# E3 ubiquitin-protein ligase RING2 (rnf2) in Danio rerio

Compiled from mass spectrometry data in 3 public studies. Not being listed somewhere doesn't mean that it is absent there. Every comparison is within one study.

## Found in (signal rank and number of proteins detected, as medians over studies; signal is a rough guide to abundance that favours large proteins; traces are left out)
• embryo  #3000 of 7700 (1 study)
• larval trunk  #4000 of 5700 (1 study)
• PAC2 cells  #4300 of 6400 (1 study)